**Aedes aegypti 5578293 (Clathrin heavy chain) [A0A6I8U540]**

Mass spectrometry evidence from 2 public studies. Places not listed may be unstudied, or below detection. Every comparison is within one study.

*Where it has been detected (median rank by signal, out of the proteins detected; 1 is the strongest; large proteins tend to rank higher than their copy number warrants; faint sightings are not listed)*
- testis (Aedes aegypti with Wolbachia pipientis)  rank 87 of 2400 (1 study)
- embryo (Aedes aegypti with Wolbachia pipientis)  rank 260 of 1000 (1 study)
- Aag-2 cells (Aedes aegypti with Chikungunya virus)  rank 380 of 1300 (1 study)
- Aag-2 cells  rank 430 of 1400 (1 study)